## ZEAMMB73_Zm00001d045042 Sucrose synthase in Zea mays [A0A1D6NT59]

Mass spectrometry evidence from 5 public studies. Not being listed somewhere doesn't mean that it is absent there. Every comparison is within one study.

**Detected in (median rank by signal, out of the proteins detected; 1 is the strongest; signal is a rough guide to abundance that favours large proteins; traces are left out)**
root (Zea mays with Herbaspirillum seropedicae) [rank 51 of 1000 (1 study)]
root [rank 220 of 3700 (2 studies, 29 to 410)]
callus [rank 360 of 1400 (1 study)]
embryo [rank 430 of 1700 (1 study)]

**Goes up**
callus induced from mature embryo (one month) vs mature embryo — callus induced in culture from mature zygotic embryos of maize Tuxpeño VS-535 vs mature zygotic embryos of maize Tuxpeño VS-535 — 5.6x (n=3)
water stress vs well-watered — leaves of drought-sensitive popcorn inbred line L61 (Zea mays var. everta) — 7.5x (n=3)

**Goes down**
mature embryo vs immature embryo — mature zygotic embryos of maize Tuxpeño VS-535 vs immature zygotic embryos of maize Tuxpeño VS-535 — 2.8x (n=3)